# Mus musculus Rftn1 (Raftlin)

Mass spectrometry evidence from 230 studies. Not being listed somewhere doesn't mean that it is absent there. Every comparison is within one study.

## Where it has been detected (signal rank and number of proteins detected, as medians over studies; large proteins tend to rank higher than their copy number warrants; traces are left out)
  Th17 cells; #740 of 6000 (1 study)
  circle of Willis; #620 of 4000 (1 study)
  activated B cells; #1100 of 7800 (2 studies, 1000 to 1100)
  B cells; #1300 of 6000 (3 studies, 1200 to 1800)
  spinal cord macrophages; #1600 of 8400 (1 study)
  heart left ventricle; #1300 of 5100 (2 studies, 1100 to 1600)
  lymph node fibroblastic reticular cells; #1100 of 2800 (1 study)
  γδT17 cells; #1600 of 6100 (1 study)
  marginal zone B cells; #1400 of 4900 (1 study)
  splenic marginal zone B cells; #1400 of 4900 (1 study)
  liver-recruited macrophages; #1500 of 4600 (1 study)
  activated splenocytes; #1600 of 5000 (1 study)
  activated CD4+ T cells; #1600 of 4600 (2 studies, 1300 to 1800)
  glomerular endothelial cells; #1500 of 4000 (1 study)
  bone marrow-derived macrophages; #1700 of 5600 (10 studies, middle half 1300 to 2200)
  liver endothelial cells; #1500 of 4100 (1 study)
  spleen B cells; #1800 of 5900 (2 studies)
  lymph node T cells; #2000 of 7000 (1 study)
  naive CD8+ T cells; #1700 of 4700 (2 studies, 1600 to 1700)
  cultured microglia; #2000 of 7000 (1 study)
  kidney glomerulus; #2300 of 8800 (1 study)
  mesangial cells; #1500 of 3500 (1 study)
  glomeruli; #2500 of 9700 (1 study)
  Th2 cells; #2100 of 7200 (2 studies, 2000 to 2200)
  pulmonary artery smooth muscle cells; #1200 of 2200 (1 study)
  naive CD4+ T cells; #1500 of 3500 (4 studies, 900 to 1900)
  preosteoclasts; #1900 of 5600 (1 study)
  bone marrow pro/pre-B cells; #1700 of 4200 (1 study)
  spleen; #2400 of 7500 (9 studies, middle half 2100 to 3300)
  alveolar macrophages; #1700 of 4000 (1 study)
  peritoneal exudate cells; #1900 of 4700 (1 study)
  diaphragm; #2200 of 6100 (1 study)
  cardiomyocytes; #2100 of 5800 (2 studies, 1900 to 2400)
  mast cells; #2300 of 6600 (1 study)
  bone marrow-derived dendritic cells (Mus musculus with Murine coronavirus); #1400 of 2600 (1 study)
  J774A.1 cells; #2200 of 5900 (1 study)
  bone marrow-derived dendritic cells; #1500 of 2900 (2 studies, 1500 to 1600)
  thalamus; #2700 of 8800 (1 study)
  T cells; #2300 of 6100 (3 studies, 1700 to 4500)
  IMG microglial cells; #2600 of 7700 (2 studies, 2300 to 2900)
  natural killer cells; #2000 of 4600 (1 study)
  macrophages; #2200 of 5500 (2 studies, 1800 to 2600)
  immortalized bone marrow-derived macrophages; #2100 of 4400 (5 studies, 1400 to 2300)
  anterior presomitic mesoderm; #2700 of 7500 (1 study)
  bone marrow-derived macrophages (Mus musculus with Mycobacterium avium); #1500 of 2100 (1 study)
  peritoneal macrophages; #2700 of 6800 (1 study)
  CD4+ T cells; #2700 of 7100 (7 studies, 1300 to 3000)
  cytotoxic T cells; #2700 of 6600 (5 studies, 2200 to 3500)
  gonadal white adipocytes; #2900 of 7600 (1 study)
  glomerulus; #2400 of 5100 (4 studies, 1500 to 3500)
  thymus; #3000 of 7900 (2 studies, 2300 to 3700)
  T-cell blasts; #2200 of 4100 (1 study)
  embryonic fibroblasts; #2800 of 6600 (6 studies, 1500 to 4600)
  bEnd.3 cells; #2500 of 5300 (2 studies, 2300 to 2700)
  heart infarct border zone; #1900 of 2900 (1 study)
  cultured hippocampal neurons; #2300 of 4400 (1 study)
  posterior presomitic mesoderm; #3000 of 7400 (1 study)
  induced regulatory T cells; #2200 of 3800 (1 study)
  CD8+ T cells; #2900 of 6700 (11 studies, middle half 2400 to 3100)
  liver sinusoidal endothelial cells; #2900 of 6500 (1 study)
  blood myeloid cells; #2800 of 6000 (1 study)
  peritoneal mast cells; #2500 of 4700 (1 study)
  blood progenitor cells; #3300 of 8300 (1 study)
  spinal cord; #2700 of 5300 (2 studies, 2200 to 3100)
  colon; #3500 of 8800 (1 study)
  preMegE bone marrow progenitors; #2400 of 4200 (1 study)
  somites; #3200 of 7500 (1 study)
  spermatogonia; #2600 of 4600 (1 study)
  cardiac outflow tract; #3000 of 6200 (1 study)
  heart; #2600 of 4600 (15 studies, middle half 2100 to 3000)
  RAW264.7 cells; #2900 of 5700 (2 studies, 2200 to 3600)
  tenocytes; #3100 of 6200 (1 study)
  spleen T cells; #2300 of 3300 (1 study)
  left ventricle; #2800 of 4900 (4 studies, 2600 to 3000)
  preCFU-E bone marrow progenitors; #2700 of 4400 (1 study)
  Hepa 1-6 cells; #3600 of 7800 (1 study)
  cortical neurons; #3800 of 8600 (1 study)
  left atrium; #3000 of 5300 (2 studies)
  hypothalamus; #3400 of 6700 (4 studies, 3000 to 4200)
  right ventricle; #2900 of 4900 (3 studies, 2500 to 2900)
  pericytes; #3000 of 5000 (1 study)
  aorta; #2900 of 4600 (2 studies, 2500 to 3300)
  AML cells; #3200 of 5600 (1 study)
  microglia; #3000 of 5100 (2 studies, 1700 to 4300)
  right atrium; #3200 of 5500 (2 studies, 3000 to 3300)
  quadriceps muscle; #2700 of 4000 (1 study)
  BV-2 cells; #3900 of 8100 (1 study)
  lineage-negative bone marrow cells; #2700 of 4000 (1 study)
  bone marrow inflammatory monocytes; #3600 of 6700 (1 study)
  BMA3.1A7 cells; #3300 of 5500 (1 study)
  striatum; #3900 of 7800 (3 studies, 3100 to 4000)
  lung; #3900 of 7400 (8 studies, middle half 3400 to 4500)
  fibroblasts; #4000 of 7900 (1 study)
  NIH-3T3 cells; #3700 of 6800 (1 study)
  Neuro-2a cells; #3800 of 6900 (3 studies, 2000 to 4000)
  immortalized macrophages; #3300 of 4900 (1 study)
  epididymal white adipose tissue; #3800 of 6700 (2 studies, 3100 to 4500)
  ovary; #4200 of 7900 (1 study)
  thoracic aorta; #4200 of 7900 (1 study)
  hippocampal neurons; #4200 of 8000 (1 study)
  lung fibroblasts; #4000 of 7100 (1 study)
  forebrain; #4200 of 7600 (1 study)
  hippocampus; #3900 of 6700 (7 studies, 2700 to 4600)
  brown adipose tissue; #3500 of 5400 (4 studies, 3100 to 5000)
  brain; #4000 of 6900 (13 studies, middle half 3300 to 4300)
  N9 microglia; #3900 of 6300 (1 study)
  neuroblastoma tumor; #4400 of 8200 (2 studies, 4300 to 4500)
  liver; #4400 of 8100 (2 studies, 2500 to 6300)
  splenic red pulp macrophages; #4000 of 6400 (1 study)
  lung tumor; #3700 of 5500 (1 study)
  spermatocytes; #4300 of 7000 (1 study)
  adipose tissue; #4200 of 6500 (1 study)
  C2C12 cells; #4400 of 7200 (1 study)
  testis; #4900 of 8600 (1 study)
  kidney; #4400 of 6800 (3 studies, 2400 to 5300)
  visceral adipose tissue; #5100 of 8700 (1 study)
  cerebral cortex; #5100 of 8600 (1 study)
  subcutaneous adipose tissue; #5400 of 8700 (1 study)
  hepatoma cells; #5600 of 8600 (1 study)
  mammary xenograft tumor (Homo sapiens with Mus musculus); #5600 of 8300 (1 study)
  intestine; #5600 of 8000 (1 study)
  primary neurons; #6400 of 9200 (1 study)

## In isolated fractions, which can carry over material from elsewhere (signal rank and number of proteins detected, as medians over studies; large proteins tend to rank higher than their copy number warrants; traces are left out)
  bone marrow-derived macrophages, phagosomes; #130 of 2100 (1 study)
  T-cell blasts, T-cell immunological synaptosomes; #260 of 3300 (1 study)
  spleen, integral membranes; #260 of 2200 (1 study)
  brain endothelial cells, extracellular vesicles; #470 of 4900 (1 study)
  brain, myelin; #250 of 1000 (1 study)
  dermal microvascular endothelial cells, extracellular vesicles; #480 of 3300 (1 study)
  M1 myeloid leukemia cells, cell surface; #240 of 800 (1 study)
  bone marrow-derived dendritic cells, phagosomes; #430 of 2300 (1 study)
  T-cell blasts, exosomes; #560 of 3100 (1 study)
  MH-S cells, extracellular vesicles; #780 of 4300 (1 study)
  bone marrow, membranes; #1200 of 8500 (1 study)
  lung, integral membranes; #630 of 2200 (1 study)
  brain and spinal cord, myelin; #1100 of 4400 (1 study)
  spinal cord, insoluble fraction; #1100 of 3800 (1 study)
  heart left ventricle, soluble fraction; #1400 of 5500 (1 study)

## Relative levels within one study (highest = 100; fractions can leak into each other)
  glomerular endothelial cells 100, mesangial cells 99
  cultured microglia 100, BV-2 cells 24
  brain 100, kidney 61, liver 38
  dorsal spinal cord 100, paw skin 52, sciatic nerve 50, dorsal root ganglion 20

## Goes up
  LPS + IL-4 stimulation vs naive — primary B cells from mouse lymph nodes, activated in culture — 2.4-fold (n=3)
  activated vs naive — primary B cells from mouse lymph nodes — 3.4-fold (n=3)
  LPS and IL-4 (24 h) vs naive — CD19+ B cells sorted from lymph nodes of adult C57BL/6 mice — 2.3-fold (n=3)
  anti-CD40 (40 h) vs naive — B cells purified from lymph nodes of adult C57BL/6 mice — 4-fold (n=3)
  anti-CD40 + IL-4 (40 h) vs naive — B cells purified from lymph nodes of adult C57BL/6 mice — 3-fold (n=3)
  anti-IgM (40 h) vs naive — B cells purified from lymph nodes of adult C57BL/6 mice — 6.1-fold (n=3)
  anti-IgM + anti-CD40 (40 h) vs naive — B cells purified from lymph nodes of adult C57BL/6 mice — 4.7-fold (n=3); this study has 2 more such comparisons
  Compound 27 Elovl1 inhibitor (5 days) vs vehicle — cytoplasmic fraction of bone marrow cells from INR leukemic mice co-cultured with bone marrow endothelial cells — 1.6-fold (n=3)
  high-fat diet vs normal chow diet — interscapular brown adipose tissue of mice — 1.4-fold (n=4)
  treated vs untreated — distal colon of mice — 2.1-fold (n=8)
  CYLD-deficient vs wild-type, day 4 of reprogramming — mouse embryonic fibroblasts and early iPSC colonies during reprogramming with Yamanaka factors — 1.7-fold (n=3)
  8 weeks high-fat diet vs 8 weeks regular chow — epididymal visceral white adipose tissue of mice — 6.7-fold (n=5)
  4 weeks high-fat diet then 4 weeks chow vs 8 weeks regular chow — epididymal visceral white adipose tissue of mice — 3.2-fold (n=5)
  96 h vs 0 h — mouse embryonic stem cell-derived gastruloids — quantified only in 96 h (n=3)
  6-AN/Cys@ZIF-8 (24 h) vs untreated — mouse Hepa1-6 hepatoma cells — 1.6-fold (n=4)
  extracellular lipid IVa vs extracellular Kdo2-lipid A (1 ng/mL, 24 h) — immortalized bone-marrow-derived macrophages from mice — 3.1-fold (n=3)
  LPS (6 h) vs untreated — immortalized mouse macrophages (wild type) — 2.1-fold (n=3)
  liver-specific Uox knockout vs control — kidney of mice with hepatocyte-specific Uox deletion and control mice — 1.8-fold (n=6)
  CDAHFD vs regular chow — liver of mice — 1.6-fold (n=6)
  CCl4 vs olive oil control — liver of male C57BL/6 mice — 2.1-fold (n=3)
  hepatocyte Tsc1 knockout with RagA GTP vs wild type — livers of adult female mice after 24 h fasting — 1.6-fold (n=4)
  hepatocyte-specific Atg7 knockout vs control — cytoplasmic fraction of livers from 3-month-old C57BL/6 mice — 3.6-fold
  bleomycin (21 days) vs PBS, in wild type — lung of adult C57BL/6J mice — 1.3-fold (n=3)
  32 °C vs 37 °C, both in 350 mOsm/l medium — quiescent primary lung fibroblasts from mice, grown to confluence in culture — 1.3-fold (n=2)
  APP NL-G-F knock-in vs wild type, 12 months old — CD11b-positive microglia isolated from cerebrum of mice — 1.7-fold (n=3)
  postnatal day 15 vs day 10 — oocytes isolated from mouse ovaries — 11-fold (n=6)
  cerulein-induced acute pancreatitis vs sham — pancreas of mice — 1.5-fold (n=6)
  treated vs untreated — proximal colon of mice — 1.6-fold (n=8)
  IFN-γ activation vs resting — phagosomes isolated from RAW264.7 mouse macrophages — 2.4-fold (n=3)
  spared nerve injury vs sham surgery, 14 days after — sciatic nerve of 4-week-old male mice — 1.6-fold (n=6)
  early diplotene vs late pachytene spermatocytes — sorted male germ cells from mouse testis — quantified only in Early diplotene (n=3)
  4 weeks vs 1 week of age — spleen of C57BL/6J mice — 2.4-fold (n=10)
  hypoxia vs normoxia, wild type — murine T cells — 2.4-fold (n=4)

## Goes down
  TLR9 ligand added vs none, in wild-type B cells stimulated with anti-IgM and anti-CD40 — splenic CD23+ B cells from mice, purified and stimulated in vitro — 2.2-fold (n=4)
  TLR9 ligand added vs none, in Rock1 knockout B cells stimulated with anti-IgM and anti-CD40 — splenic CD23+ B cells from mice, purified and stimulated in vitro — 1.9-fold (n=4)
  leukemia with heterozygous mutant IL7R vs control pro/pre-B cells — sorted CD45-intermediate B220-intermediate IgM-negative pro- and pre-B cell precursors from bone marrow of mice — 1.6-fold (n=3)
  4 weeks vs 1 week of age — brain of C57BL/6J mice — 2.4-fold (n=9)
  Psme3 siRNA vs control luciferase siRNA — mouse C2C12 myoblast cells — 1.7-fold (n=2)
  CD3/CD28 activation for 24 h vs non-stimulated, empty vector — primary CD4+ T cells from mice transduced with an empty vector — 1.5-fold (n=4)
  CD3/CD28 activation for 48 h vs non-stimulated, empty vector — primary CD4+ T cells from mice transduced with an empty vector — 1.6-fold (n=4)
  day 3 vs day 0 of reprogramming, CYLD-deficient — mouse embryonic fibroblasts and early iPSC colonies during reprogramming with Yamanaka factors — 1.5-fold (n=3)
  serum/LIF steady state vs 2iL ground state — mouse E14Tg2a embryonic stem cells — quantified only in 2iL ground state (n=3)
  epiblast-like stem cells (72 h) vs 2iL ground state — mouse E14Tg2a embryonic stem cells — quantified only in 2iL ground state (n=3)
  2iL to serum/LIF for 1 day vs 2iL — mouse E14Tg2a embryonic stem cells — quantified only in 2iL ground state (n=3)
  2iL to serum/LIF for 3 days vs 2iL — mouse E14Tg2a embryonic stem cells — quantified only in 2iL ground state (n=3)
  2iL to serum/LIF for 7 days vs 2iL — mouse E14Tg2a embryonic stem cells — quantified only in 2iL ground state (n=3)
  LPS (24 h) vs untreated, in wild type cells — immortalized adult-derived mouse microglial (IMG) cells — 1.5-fold (n=3)
  Pam3CSK4 (100 ng/mL, 6 h) vs untreated — immortalized bone-marrow-derived macrophages from mice — 2.8-fold (n=3)
  extracellular Kdo2-lipid A (1 ng/mL, 24 h) vs untreated — immortalized bone-marrow-derived macrophages from mice — 4.1-fold (n=3)
  transfected Kdo2-lipid A (1 ng/mL, 24 h) vs untreated — immortalized bone-marrow-derived macrophages from mice — 1.8-fold (n=3)
  Pam3CSK4 priming then transfected Kdo2-lipid A vs untreated — immortalized bone-marrow-derived macrophages from mice — 3-fold (n=3)
  Pam3CSK4 priming then transfected lipid IVa vs untreated — immortalized bone-marrow-derived macrophages from mice — 2.8-fold (n=3)
  NPLC0393 vs no NPLC0393, both with CCl4 — liver of male C57BL/6 mice — 1.6-fold (n=3)
  postnatal day 21 vs day 15 — oocytes isolated from mouse ovaries — 1.7-fold (n=6)
  siRNA knockdown vs negative control siRNA — cultured NG2-positive pericytes from mouse skin — 1.6-fold (n=3)
  zygotene vs leptotene spermatocytes — sorted male germ cells from mouse testis — 2-fold (n=3)
  early pachytene vs zygotene spermatocytes — sorted male germ cells from mouse testis — 1.6-fold (n=3)

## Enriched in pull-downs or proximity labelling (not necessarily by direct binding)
  hydroxylamine-treated vs no-hydroxylamine control, untreated cells — acyl-biotin exchange pull-downs from immortalized mouse bone marrow-derived macrophages — 17-fold (n=3)
  hydroxylamine-treated vs no-hydroxylamine control, LPS-stimulated cells — acyl-biotin exchange pull-downs from immortalized mouse bone marrow-derived macrophages — 17-fold (n=3)

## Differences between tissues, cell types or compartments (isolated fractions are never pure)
  cTECs vs mTECs — Mus musculus — 1.3-fold lower (n=3)
  dorsal spinal cord vs dorsal root ganglia — Mus musculus — 4.9-fold higher (n=6)
  kidney vs brain — Mus musculus — 1.7-fold lower (n=2)
  liver vs brain — Mus musculus — 2.7-fold lower (n=2)
  pDC vs cDC1 — Mus musculus — 3.4-fold higher (n=4)
  pDC vs cDC2 — Mus musculus — 2.4-fold higher (n=4)
  podocytes vs endothelial cells — Mus musculus — quantified only in endothelial (n=5)
  somites vs anterior PSM at timepoint 1 — Mus musculus — 1.6-fold lower (n=4)
  TIS vs parental cell lysate — Mus musculus T-cell blasts — 43-fold higher (n=3)
  exosomes vs parental cell lysate — Mus musculus T-cell blasts — 20-fold higher (n=3)
  TIS vs parental cell lysate — Mus musculus T-cell blasts — 51-fold higher (n=3)
  exosomes vs parental cell lysate — Mus musculus T-cell blasts — 25-fold higher (n=3)

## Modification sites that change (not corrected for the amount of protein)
  S199 phosphorylation (Q6A0D4): 32 °C vs 37 °C, both in 350 mOsm/l medium — quiescent primary lung fibroblasts from mice, grown to confluence in culture — 2.2-fold higher (n=2)